## MPV17L2, Mpv17-like protein 2 in Homo sapiens

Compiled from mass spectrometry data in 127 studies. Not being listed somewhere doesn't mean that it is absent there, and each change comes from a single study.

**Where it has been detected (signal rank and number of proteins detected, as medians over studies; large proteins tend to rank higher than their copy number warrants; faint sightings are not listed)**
jejunal enteroids; rank 1400 of 6700 (1 study)
jejunal mucosa; rank 1800 of 6400 (1 study)
jejunal enterocytes; rank 2400 of 6200 (1 study)
NCI-H2030 cells; rank 2500 of 6200 (1 study)
22Rv1 cells; rank 2700 of 6300 (2 studies, 2500 to 3000)
CD4+ T cells; rank 3200 of 7700 (1 study)
LNCaP cells; rank 2900 of 6600 (3 studies, 2500 to 3300)
Huh-7 Lunet cells; rank 1900 of 2700 (1 study)
trophectoderm-like cells; rank 3400 of 8600 (1 study)
LS174T cells; rank 3000 of 6000 (1 study)
Jurkat cells; rank 3600 of 8400 (3 studies, 3500 to 4300)
PC-3 cells; rank 3400 of 7200 (4 studies, 2200 to 5000)
cervical squamous cell carcinoma cells; rank 3200 of 6300 (1 study)
HEK293T cells; rank 3500 of 7200 (7 studies, 2800 to 4400)
HAP1 cells; rank 3500 of 7100 (5 studies, 1300 to 6600)
pluripotent stem cells; rank 3200 of 5600 (1 study)
MIA PaCa-2 cells; rank 3900 of 8600 (1 study)
blastocyst; rank 3400 of 5800 (1 study)
1321N1 cells; rank 4700 of 11000 (1 study)
T-REx-293 cells; rank 4300 of 8900 (1 study)
monocyte-derived macrophages; rank 3600 of 6300 (2 studies, 3500 to 3600)
Huh7 cells (Homo sapiens with Severe acute respiratory syndrome coronavirus 2); rank 4000 of 7600 (1 study)
induced hepatocytes; rank 3500 of 5900 (1 study)
MCF-7 cells; rank 3700 of 6400 (6 studies, 3000 to 5400)
DKFZ-BT66 cells; rank 3500 of 5700 (1 study)
valve interstitial cells; rank 4100 of 7600 (1 study)
prostate cancer cells; rank 4700 of 9600 (1 study)
induced pluripotent stem cells; rank 4200 of 7900 (6 studies, 3500 to 4500)
HCT116 cells; rank 4400 of 8500 (4 studies, 3800 to 5800)
iPSC-derived neurons; rank 4400 of 8200 (2 studies, 3600 to 5100)
K562 cells; rank 4000 of 6600 (8 studies, middle half 3600 to 4700)
SK-MEL-28 cells; rank 5100 of 11000 (1 study)
Hs 578T cells; rank 3700 of 5800 (1 study)
293T cells (Homo sapiens with Severe acute respiratory syndrome coronavirus 2); rank 4300 of 7600 (1 study)
left ventricle; rank 4100 of 6700 (2 studies, 3800 to 4300)
293T cells; rank 4300 of 7600 (1 study)
SaOS-2 cells; rank 4200 of 7000 (1 study)
HEK293 cells; rank 4500 of 7700 (9 studies, middle half 3200 to 5700)
SW1463 cells; rank 4900 of 8600 (1 study)
OV231 cells; rank 4500 of 7200 (1 study)
BE(2)-C cells; rank 4800 of 7400 (1 study)
MV4-11 cells; rank 4800 of 7000 (4 studies, 2600 to 5900)
cultured cancer cells; rank 5200 of 8300 (1 study)
iPSC-derived macrophages; rank 5600 of 9100 (1 study)
HT-29 cells; rank 5400 of 8300 (2 studies, 4500 to 6200)
SH-SY5Y cells; rank 5400 of 8400 (1 study)
SU.86.86 cells; rank 5200 of 7900 (1 study)
U937 cells; rank 5100 of 7300 (1 study)
MDA-MB-468 cells; rank 5400 of 8200 (2 studies, 3900 to 6900)
iPSC-derived cardiomyocytes; rank 6300 of 11000 (1 study)
NCI-H660 cells; rank 5900 of 9500 (1 study)
U2OS cells; rank 5700 of 8700 (1 study)
embryonic stem cells; rank 5800 of 9000 (1 study)
SW480 cells; rank 5400 of 7900 (1 study)
Huh7 cells; rank 5800 of 9000 (4 studies, 3800 to 6400)
HepG2 cells; rank 5700 of 8200 (1 study)
ovarian tumor; rank 6200 of 8900 (1 study)

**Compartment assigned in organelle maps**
mitochondrion; U2OS cells, Flp-In 293 cells
mitochondrial membrane; HCC827 cells, MCF7 cells

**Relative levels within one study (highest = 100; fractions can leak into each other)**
MCF7 cells 100, LCC2 cells 81, SK-BR-3 cells 77, HCC1937 cells 76, down to BT-549 cells 46
KARPAS-45 cells 100, A3 cells 93, Jurkat cells 92, TANOUE cells 77, down to COG-LL-402h cells 29
PH5CM-LTb1 cells 100, Hep3B cells 83, PH5CH-LTm cells 68, PH5CH cells 52, down to HuH-1 cells 22
fractions of MDA-MB-231 cells: motile vesicles 100, blebbisomes 69, large extracellular vesicles 17

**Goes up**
22Rv1 prostate cancer cells vs benign RWPE-1 cells, both in MEM, in human 22Rv1 prostate cancer cells vs human RWPE-1 benign prostate epithelial cells: 1.8x (n=3)
A922500 (DGAT1 inhibitor, 72 h) vs untreated, in human A375 melanoma cells: 3.1x (n=3)
3D culture vs 2D adherent culture, control shGFP cells, in human A673 Ewing sarcoma cells: 1.4x (n=3)
adrenocortical tumour vs normal adrenal tissue, in adrenal gland tissue from children: 2.1x (n=32)
LPS (24 h) vs untreated, in differentiated polarized monolayers of human ARPE-19 cells: 1.3x (n=3)
alpha variant SARS-CoV-2 (7 days) vs not infected, in human Calu-3 lung adenocarcinoma cells: 1.7x (n=3)
3 µM Compound X (18 h) vs DMSO vehicle, in primary human intrahepatic cholangiocytes grown in culture: 1.7x (n=3)
rosiglitazone vs solvent control, in adipocytes differentiated in culture from stromal vascular fraction cells of human subcutaneous adipose tissue: 6.1x (n=7)
auxin-induced UPF1 depletion (15 h) vs DMSO, in human HCT116 cells with auxin-inducible degron-tagged UPF1: 1.5x (n=5)
auxin-induced UPF1 depletion (18 h) vs DMSO, in human HCT116 cells with auxin-inducible degron-tagged UPF1: 1.7x (n=5)
auxin-induced UPF1 depletion (24 h) vs DMSO, in human HCT116 cells with auxin-inducible degron-tagged UPF1: 2x (n=4)
YME1L siRNA vs control siRNA, in wild type, in mitochondria isolated from human HEK293 cells: 3.7x (n=3)
YME1L siRNA vs control siRNA, in Tim8b knockout, in mitochondria isolated from human HEK293 cells: 1.9x (n=3)
ATP5MG-tFT expression vs no fusion protein, in human HEK293 Flp-In T-REx cells: quantified only in ATP5MG-tFT (n=4)
ILE-Deg-tFT expression vs no fusion protein, in human HEK293 Flp-In T-REx cells: quantified only in ILE-Deg-tFT (n=4)
Torin2 (24 h) vs DMSO, in human HMC3 microglial cells: 1.8x (n=3)
passage 0 vs day 17 of differentiation, in human induced pluripotent stem cells differentiated into keratinocytes in culture: 2.6x (n=5)
day 7 of differentiation vs day 0 iPSCs, in human Ff-I01 iPSCs differentiated into hepatocyte-like cells in 2D culture: 2.5x (n=3)
day 11 of differentiation vs day 0 iPSCs, in human Ff-I01 iPSCs differentiated into hepatocyte-like cells in 2D culture: 2.2x (n=3)
day 13 of differentiation vs day 0 iPSCs, in human Ff-I01 iPSCs differentiated into hepatocyte-like cells in 2D culture: 2.2x (n=3)
LNCaP prostate cancer cells vs benign RWPE-1 cells, both in MEM, in human LNCaP prostate cancer cells vs human RWPE-1 benign prostate epithelial cells: 2.5x (n=3)
palbociclib (7 days) vs DMSO, serum-free medium for the last 24 h, in human MDA-MB-231 breast cancer cells: 1.4x (n=3)
KANSL2 overexpression vs empty-vector control, in human NCI-H929 multiple myeloma cells: 1.4x (n=4)
JWJ-01-306 (3 days) vs DMSO, in human pancreatic ductal adenocarcinoma cells: 4.6x (n=3)
sotorasib plus JWJ-01-306 vs sotorasib alone (3 days), in human pancreatic ductal adenocarcinoma cells: 3.5x (n=3)
JWJ-01-306 (5 days) vs DMSO, in human pancreatic ductal adenocarcinoma cells: 6.5x (n=3)
sotorasib plus JWJ-01-306 vs sotorasib alone (5 days), in human pancreatic ductal adenocarcinoma cells: 4.2x (n=3)
PC3 prostate cancer cells vs benign RWPE-1 cells, both in MEM, in human PC3 prostate cancer cells vs human RWPE-1 benign prostate epithelial cells: 1.6x (n=3)
10 µM TCBPA vs DMSO (8 days), in in vitro differentiated human SGBS adipocytes: 1.5x (n=4)
TBXT-inhibiting DARPin D4 vs control DARPin E3_5, both with non-targeting sgRNA, in human UM-Chor1 chordoma cells expressing Cas9: 1.9x (n=3)

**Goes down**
BI03058451 (1 µM, 24 h) vs DMSO, in human HEK293 cells: 1.8x (n=3)
cycloheximide (100 µg/ml, 24 h) vs DMSO, in human HEK293 cells: 1.5x (n=3)
CC-885 (1 µM, 24 h) vs DMSO, in human HEK293 cells: 1.7x (n=3)
doxycycline-induced SPG7 E409Q vs uninduced (DMSO), in human HEK cells with inducible His-tagged SPG7: 2x (n=5)
diclofenac vs DMSO vehicle, in human HepG2 hepatoma cells: 1.9x (n=3)
PHD2 and GSTP1 double knockout vs control, in human HT29 colorectal cancer cells: 2x (n=3)
MERS-CoV infection (24 h) vs mock, in human Huh7 hepatoma cells: 1.6x (n=3)
10 mM FAC with copper vs untreated, in human Huh7 hepatoma cells: 2.1x (n=4)
replicative senescent vs proliferative, both ATP-supplemented, in NP-40-soluble fraction of human IMR90 lung fibroblasts: 2.6x (n=4)
DMAG-17 (3 days) vs untreated, in proliferative early-passage human IMR90 lung fibroblasts: 1.5x (n=3)
Ngn2-induced neurons (18 days) vs hiPSCs, in human hiPSC-derived Ngn2-induced neurons vs human hiPSCs: 23x (n=2)
day 17 of differentiation vs day 0, in human induced pluripotent stem cells differentiated into keratinocytes in culture: 3x (n=5)
day 10 of neuronal differentiation vs undifferentiated iPSCs, in human KOLF2.1J iPSCs differentiated into neurons in culture: 1.8x (n=5)
day 14 of neuronal differentiation vs undifferentiated iPSCs, in human KOLF2.1J iPSCs differentiated into neurons in culture: 1.8x (n=5)
day 21 of neuronal differentiation vs undifferentiated iPSCs, in human KOLF2.1J iPSCs differentiated into neurons in culture: 1.9x (n=5)
day 28 of neuronal differentiation vs undifferentiated iPSCs, in human KOLF2.1J iPSCs differentiated into neurons in culture: 1.8x (n=5)
apical-out suspension culture vs Matrigel culture, both in differentiation medium for 6 days, in human jejunal enteroids derived from adult stem cells: 5.8x (n=4)
compound T (48 h) vs DMSO, in human LNCaP cells: 2x (n=3)
day 15 of differentiation vs day 0, wild type, in human LUHMES cells differentiated towards neurons in culture: 3.6x (n=3)
TGF-β1 (10 days) vs untreated, in human MCF10A cells: 1.3x (n=2)
500 nM brequinar (7 days) vs DMSO, in human PaTu-8902 pancreatic cancer cells: 1.3x (n=3)
5 uM brequinar (7 days) vs DMSO, in human PaTu-8902 pancreatic cancer cells: 1.6x (n=3)
compound T (48 h) vs DMSO, in human PC3 cells: 2.2x (n=3)
β-boswellic acid (50 µM, 48 h) vs untreated, in human PC-3 prostate cancer cells: 1.6x (n=3)
hypoxia vs normoxia, both at pH 6.4, in human SW1222 colorectal cancer cells: 4.1x (n=3)

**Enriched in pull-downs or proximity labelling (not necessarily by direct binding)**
FLAG-SFXN4 pull-down vs control pull-down, in anti-FLAG pull-downs from human HEK293 cells: 2.8x (n=3)
AFG3L2-His pull-down vs cells without His-tagged bait, in anti-His pull-downs from human HEK293T Flp-In T-REx cells after DSP cross-linking and digitonin lysis: 10x (n=4)
AFG3L2 E408Q-His pull-down vs cells without His-tagged bait, in anti-His pull-downs from human HEK293T Flp-In T-REx cells after DSP cross-linking and digitonin lysis: 5.3x (n=4)
probe 2 vs Navtemadlin alone without probe, in streptavidin-enriched proteins from human SJSA-1 cells photo-crosslinked with clickable probes: quantified only in Probe 2 (n=4)

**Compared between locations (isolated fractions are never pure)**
HUVECs vs iPSCs, in Homo sapiens: 2x lower (n=3)